**Mannosyltransferase (ALG9) in Sus scrofa**

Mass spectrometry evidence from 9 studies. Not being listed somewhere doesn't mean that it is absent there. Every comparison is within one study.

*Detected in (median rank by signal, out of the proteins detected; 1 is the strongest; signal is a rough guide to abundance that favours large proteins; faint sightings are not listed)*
ileum  rank 1200 of 3300 (1 study)
anterior pituitary cells  rank 1800 of 6400 (1 study)
pancreas  rank 1900 of 6500 (2 studies, 1400 to 2400)
granulosa cells  rank 1700 of 3700 (2 studies, 1100 to 2200)
proximal colon  rank 1800 of 3500 (1 study)
cecum  rank 1900 of 3500 (1 study)
distal colon  rank 1800 of 3200 (1 study)
pancreatic ductal organoids  rank 3300 of 8300 (1 study)
liver  rank 2900 of 5600 (1 study)
endometrium  rank 3300 of 5100 (1 study)